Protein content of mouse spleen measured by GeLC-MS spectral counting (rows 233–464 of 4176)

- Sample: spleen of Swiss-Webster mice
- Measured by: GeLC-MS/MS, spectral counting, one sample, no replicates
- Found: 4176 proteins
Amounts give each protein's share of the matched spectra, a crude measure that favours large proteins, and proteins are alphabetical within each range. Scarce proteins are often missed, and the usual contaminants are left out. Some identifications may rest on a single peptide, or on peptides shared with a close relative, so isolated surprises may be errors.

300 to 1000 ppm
hypothetical protein LOC74148 (1300001I01Rik) [IPI00347394]; 3-ketoacyl-CoA thiolase, mitochondrial (Acaa2) [Q8BWT1]; Acetyl-CoA carboxylase 1 (Acaca) [Q5SWU9]; Acetyl-CoA acetyltransferase, mitochondrial (Acat1) [Q8QZT1]; Alpha-actinin-1 (Actn1) [Q7TPR4]; Alpha-actinin-4 (Actn4) [P57780]; Pancreatic alpha-amylase 2a5 (Amy2a5) [P00688]; Acidic leucine-rich nuclear phosphoprotein 32 family member A (Anp32a) [O35381]; Annexin A1 (Anxa1) [P10107]; Annexin A5 (Anxa5) [P48036]; AP-2 complex subunit alpha-1 (Ap2a1) [P17426].
Apolipoprotein B-100 (Apob) [E9Q414]; ADP-ribosylation factor 2 (Arf2) [Q8BSL7]; Sodium/potassium-transporting ATPase subunit alpha-1 (Atp1a1) [Q8VDN2]; Sarcoplasmic/endoplasmic reticulum calcium ATPase 2 (Atp2a2) [O55143]; ATP synthase subunit b, mitochondrial (Atp5f1) [IPI00341282]; ATP synthase subunit d, mitochondrial (Atp5h) [IPI00230507]; V-type proton ATPase catalytic subunit A (Atp6v1a) [P50516]; Spliceosome RNA helicase Bat1 (Bat1a) [IPI00409462]; Large proline-rich protein BAT3 (Bat3) [IPI00130381]; Bleomycin hydrolase (Blmh) [Q8R016]; TBP-associated factor 170 (Btaf1) [IPI00676717].
Calnexin (Canx) [P35564]; Calpain-1 catalytic subunit (Capn1) [O35350]; Calpain-2 catalytic subunit (Capn2) [O08529]; Caprin-1 (Caprin1) [Q60865]; F-actin-capping protein subunit beta (Capzb) [P47757]; T-complex protein 1 subunit gamma (Cct3) [P80318]; T-complex protein 1 subunit delta (Cct4) [P80315]; T-complex protein 1 subunit epsilon (Cct5) [P80316]; T-complex protein 1 subunit zeta (Cct6a) [P80317]; T-complex protein 1 subunit eta (Cct7) [P80313]; T-complex protein 1 subunit theta (Cct8) [P42932].
Cell division control protein 42 homolog (Cdc42) [P60766]; Cofilin-1 (Cfl1) [P18760]; Chitinase-3-like protein 3 (Chi3l3) [IPI00157508]; Cytoskeleton-associated protein 5 (Ckap5) [A2AGT5]; 2',3'-cyclic-nucleotide 3'-phosphodiesterase (Cnp) [P16330]; Collagen alpha-1(XIV) chain (Col14a1) [Q80X19]; Coronin-1B (Coro1b) [Q9WUM3]; Coronin-7 (Coro7) [Q9D2V7]; Coactosin-like protein (Cotl1) [Q9CQI6]; Cytochrome c oxidase subunit 2 (COX2) [IPI00131176]; Ceruloplasmin (Cp) [Q61147].
Murinoglobulin-2 (Cpamd8) [IPI00271262]; Oxygen-dependent coproporphyrinogen-III oxidase, mitochondrial (Cpox) [P36552]; Citrate synthase, mitochondrial (Cs) [Q9CZU6]; Cathepsin B (Ctsb) [P10605]; Cathepsin D (Ctsd) [P18242]; Aspartyl-tRNA synthetase, cytoplasmic (Dars) [IPI00122743]; Drebrin-like protein (Dbnl) [Q62418]; ATP-dependent RNA helicase DDX1 (Ddx1) [Q91VR5]; Nucleolar RNA helicase 2 (Ddx21) [Q9JIK5]; Protein diaphanous homolog 1 (Diap1) [IPI00808370]; Dynamin-1-like protein (Dnm1l) [Q8K1M6].
Dynamin-2 (Dnm2) [P39054]; DNA (cytosine-5)-methyltransferase 1 (Dnmt1) [P13864]; Dedicator of cytokinesis protein 10 (Dock10) [Q8BZN6]; Dedicator of cytokinesis protein 11 (Dock11) [A2AF47]; Dedicator of cytokinesis protein 8 (Dock8) [Q8C147]; Dihydropyrimidinase-related protein 2 (Dpysl2) [O08553]; Dysferlin (Dysf) [Q9ESD7]; Enhancer of mRNA-decapping protein 4 (Edc4) [Q3UJB9]; Early endosome antigen 1 (Eea1) [Q8BL66]; Elongation factor 1-delta (Eef1d) [P57776]; Eukaryotic translation initiation factor 2 subunit 1 (Eif2s1) [Q6ZWX6].
Eukaryotic translation initiation factor 3 subunit C (Eif3c) [Q8R1B4]; Eukaryotic translation initiation factor 3 subunit E (Eif3e) [P60229]; Eukaryotic translation initiation factor 5B (Eif5b) [Q05D44]; Engulfment and cell motility protein 1 (Elmo1) [Q8BPU7]; 4.1G protein (Epb4.1l2) [IPI00110107]; Epidermal growth factor receptor substrate 15 (Eps15) [P42567]; Endoplasmic reticulum aminopeptidase 1 (Erap1) [Q9EQH2]; S-formylglutathione hydrolase (Esd) [Q9R0P3]; Protein FAM49B (Fam49b) [IPI00122015]; Fermitin family homolog 2 (Fermt2) [Q8CIB5]; Fumarate hydratase, mitochondrial (Fh1) [IPI00129928].
Peptidyl-prolyl cis-trans isomerase FKBP4 (Fkbp4) [P30416]; Formin-like protein 1 (Fmnl1) [Q9JL26]; Ferritin light chain 1 (Ftl1) [P29391]; Far upstream element-binding protein 1 (Fubp1) [Q91WJ8]; Ras GTPase-activating protein-binding protein 1 (G3bp1) [P97855]; Golgi-specific brefeldin A-resistance guanine nucleotide exchange factor 1 (Gbf1) [Q6DFZ1]; Golgi apparatus protein 1 (Glg1) [Q61543]; Glutamate dehydrogenase 1, mitochondrial (Glud1) [P26443]; High mobility group protein B1 (Gm15387) [IPI00420261]; GMP synthase [glutamine-hydrolyzing] (Gmps) [Q3THK7]; Guanine nucleotide-binding protein G(i) subunit alpha-2 (Gnai2) [P08752].
Aspartate aminotransferase, mitochondrial (Got2) [P05202]; Glutathione peroxidase 1 (Gpx1) [P11352]; Trifunctional enzyme subunit beta, mitochondrial (Hadhb) [Q99JY0]; Host cell factor 1 (Hcfc1) [Q61191]; Heme-binding protein 1 (Hebp1) [Q9R257]; Hemogen (Hemgn) [Q9ERZ0]; E3 ubiquitin-protein ligase HERC2 (Herc2) [Q4U2R1]; Porphobilinogen deaminase (Hmbs) [P22907]; High mobility group protein B2 (Hmgb2) [P30681]; 124 kDa protein (Hmha1) [IPI00222035]; Heterogeneous nuclear ribonucleoprotein A/B (Hnrnpab) [Q99020].
Heterogeneous nuclear ribonucleoprotein D0 (Hnrnpd) [Q60668]; Ig mu chain C region membrane-bound form (Igh-6) [IPI00177214]; MICOS complex subunit Mic60 (Immt) [Q8CAQ8]; Ras GTPase-activating-like protein IQGAP2 (Iqgap2) [Q3UQ44]; Integrin alpha-1 (Itga1) [Q3V3R4]; Integrin alpha-IIb (Itga2b) [Q9QUM0]; Integrin alpha-D (Itgad) [Q3V0T4]; Integrin beta-1 (Itgb1) [P09055]; Integrin beta-2 (Itgb2) [P11835]; Inositol 1,4,5-trisphosphate-gated calcium channel ITPR3 (Itpr3) [P70227]; lysyl-tRNA synthetase isoform 1 (Kars) [IPI00469103].
Leucyl-cystinyl aminopeptidase (Lnpep) [Q8C129]; Nuclear autoantigenic sperm protein (LOC100043974) [IPI00130959]; Bifunctional purine biosynthesis protein PURH (LOC100046995) [IPI00330303]; Lipopolysaccharide-responsive and beige-like anchor protein (Lrba) [Q9ESE1]; Lymphocyte-specific protein 1 (Lsp1) [P19973]; Leukotriene A-4 hydrolase (Lta4h) [P24527]; Lactotransferrin (Ltf) [P08071]; Myristoylated alanine-rich C-kinase substrate (Marcks) [P26645]; Methionyl-tRNA synthetase, cytoplasmic (Mars) [IPI00461469]; [F-actin]-monooxygenase MICAL1 (Mical1) [Q8VDP3]; Mannosyl-oligosaccharide glucosidase (Mogs) [Q80UM7].
Macrophage mannose receptor 1 (Mrc1) [Q61830]; DNA mismatch repair protein Msh6 (Msh6) [P54276]; Microtubule-associated protein 4 (Mtap4) [IPI00408119]; Serine/threonine-protein kinase mTOR (Mtor) [Q9JLN9]; Myosin light chain kinase, smooth muscle (Mylk) [Q6PDN3]; Unconventional myosin-Ic (Myo1c) [Q9WTI7]; Unconventional myosin-IXb (Myo9b) [Q9QY06]; Nucleosome assembly protein 1-like 1 (Nap1l1) [P28656]; non-SMC condensin I complex, subunit G (Ncapg) [IPI00122202]; Nck-associated protein 1-like (Nckap1l) [Q8K1X4]; NADH-ubiquinone oxidoreductase 75 kDa subunit, mitochondrial (Ndufs1) [Q91VD9].
Nucleoside diphosphate kinase B (Nme2) [Q01768]; Puromycin-sensitive aminopeptidase (Npepps) [Q11011]; Nardilysin (Nrd1) [IPI00408822]; RNA cytosine C(5)-methyltransferase NSUN2 (Nsun2) [Q1HFZ0]; Nuclear pore complex protein Nup155 (Nup155) [Q99P88]; Obg-like ATPase 1 (Ola1) [Q9CZ30]; Proliferation-associated protein 2G4 (Pa2g4) [P50580]; Polyadenylate-binding protein 1 (Pabpc1) [P29341]; Bifunctional phosphoribosylaminoimidazole carboxylase/phosphoribosylaminoimidazole succinocarboxamide synthetase (Paics) [Q9DCL9]; Parkinson disease protein 7 homolog (Park7) [Q99LX0]; Proliferating cell nuclear antigen (Pcna) [P17918].
Programmed cell death 6-interacting protein (Pdcd6ip) [Q9WU78]; Sister chromatid cohesion protein PDS5 homolog A (Pds5a) [Q6A026]; Phosphatidylethanolamine-binding protein 1 (Pebp1) [P70296]; 6-phosphogluconate dehydrogenase, decarboxylating (Pgd) [Q9DCD0]; Prohibitin-2 (Phb2) [O35129]; Phosphatidylinositol 4-kinase alpha (Pi4ka) [E9Q3L2]; Presequence protease, mitochondrial (Pitrm1) [Q8K411]; Fibrocystin-L (Pkhd1l1) [Q80ZA4]; Phospholipase A-2-activating protein (Plaa) [P27612]; Protein PML (Pml) [Q60953]; DNA polymerase alpha catalytic subunit (Pola1) [P33609].
NADPH--cytochrome P450 reductase (Por) [P37040]; DNA-dependent protein kinase catalytic subunit (Prkdc) [P97313]; Proteasome subunit alpha type-1 (Psma1) [Q9R1P4]; Proteasome subunit beta type-8 (Psmb8) [P28063]; 26S proteasome regulatory subunit 7 (Psmc2) [P46471]; 26S proteasome non-ATPase regulatory subunit 11 (Psmd11) [Q8BG32]; 26S proteasome non-ATPase regulatory subunit 3 (Psmd3) [P14685]; Proteasome activator complex subunit 2 (Psme2) [P97372]; Putative uncharacterized protein (Qars) [IPI00223055]; Ras-related protein Rab-1A (Rab1) [IPI00114560]; Ras-related protein Rab-14 (Rab14) [Q91V41].
Ras-related protein Rab-7a (Rab7) [IPI00408892]; Ran GTPase-activating protein 1 (Rangap1) [P46061]; Arginyl-tRNA synthetase, cytoplasmic (Rars) [IPI00315488]; Rho-related GTP-binding protein RhoC (Rhoc) [Q62159]; Rho-related GTP-binding protein RhoG (Rhog) [P84096]; Ribonuclease inhibitor (Rnh1) [Q91VI7]; Rho-associated protein kinase 1 (Rock1) [P70335]; Rho-associated protein kinase 2 (Rock2) [P70336]; Large ribosomal subunit protein uL4 (Rpl4) [Q9D8E6]; Large ribosomal subunit protein eL6 (Rpl6) [P47911]; Large ribosomal subunit protein uL30 (Rpl7) [P14148].
Small ribosomal subunit protein eS10 (Rps10) [P63325]; Small ribosomal subunit protein eS17 (Rps17) [P63276]; Small ribosomal subunit protein eS1 (Rps3a) [P97351]; Small ribosomal subunit protein eS4 (Rps4x) [P62702]; Small ribosomal subunit protein eS7 (Rps7) [P62082]; Small ribosomal subunit protein uS4 (Rps9) [Q6ZWN5]; Reticulon-4 (Rtn4) [Q99P72]; Spliceosome associated factor 3, U4/U6 recycling protein (Sart3) [Q9JLI8]; Sec24 related gene family, member C (Sec24c) [IPI00229483]; Protein transport protein Sec31A (Sec31a) [Q3UPL0]; SERPINE1 mRNA-binding protein 1 (Serbp1) [Q9CY58].
Alpha-1-antitrypsin 1-3 (Serpina1c) [Q00896]; Leukocyte elastase inhibitor A (Serpinb1a) [Q9D154]; Protein SET (Set) [Q9EQU5]; Splicing factor 3B subunit 1 (Sf3b1) [Q99NB9]; Splicing factor 3B subunit 3 (Sf3b3) [Q921M3]; Serine hydroxymethyltransferase, mitochondrial (Shmt2) [Q9CZN7]; Monocarboxylate transporter 1 (Slc16a1) [P53986]; Solute carrier family 25 member 3 (Slc25a3) [Q8VEM8]; STE20-like serine/threonine-protein kinase (Slk) [O54988]; Staphylococcal nuclease domain-containing protein 1 (Snd1) [Q78PY7]; Sorting nexin-2 (Snx2) [Q9CWK8].
Stabilin-2 (Stab2) [Q8R4U0]; Signal transducer and activator of transcription 3 (Stat3) [P42227]; Stress-induced-phosphoprotein 1 (Stip1) [Q60864]; Transcription elongation factor SPT5 (Supt5h) [O55201]; Switch-associated protein 70 (Swap70) [Q6A028]; Tyrosine-protein kinase SYK (Syk) [P48025]; Symplekin (Sympk) [Q80X82]; Transgelin (Tagln) [P37804]; Transgelin-2 (Tagln2) [Q9WVA4]; Transaldolase (Taldo1) [Q93092]; TAR DNA-binding protein 43 (Tardbp) [Q921F2].
Threonyl-tRNA synthetase, cytoplasmic (Tars) [IPI00468688]; T-complex protein 1 subunit alpha (Tcp1) [P11983]; Protein-glutamine gamma-glutamyltransferase 2 (Tgm2) [P21981]; Talin-2 (Tln2) [Q71LX4]; Lamina-associated polypeptide 2, isoforms alpha/zeta (Tmpo) [IPI00126338]; Transportin-1 (Tnpo1) [Q8BFY9]; Tenascin X (Tnxb) [IPI00130794]; Heat shock protein 75 kDa, mitochondrial (Trap1) [Q9CQN1]; Trypsin-4 (Try4) [Q9R0T7]; Tubulin alpha-1B chain (Tuba1b) [P05213]; Elongation factor Tu, mitochondrial (Tufm) [Q8BFR5].
SUMO-activating enzyme subunit 2 (Uba2) [Q9Z1F9]; Ubiquitin-ribosomal protein eL40 fusion protein (Uba52) [P62984]; E3 ubiquitin-protein ligase UBR5 (Ubr5) [Q80TP3]; Cytochrome b-c1 complex subunit 2, mitochondrial (Uqcrc2) [Q9DB77]; Ubiquitin carboxyl-terminal hydrolase 15 (Usp15) [Q8R5H1]; Ubiquitin carboxyl-terminal hydrolase 5 (Usp5) [P56399]; Vasodilator-stimulated phosphoprotein (Vasp) [P70460]; Intermembrane lipid transfer protein VPS13A (Vps13a) [Q5H8C4]; Vacuolar protein sorting-associated protein 35 (Vps35) [Q9EQH3]; Exportin-5 (Xpo5) [Q924C1]; Y-box-binding protein 1 (Ybx1) [P62960].
Zinc finger ZZ-type and EF-hand domain-containing protein 1 (Zzef1) [Q5SSH7].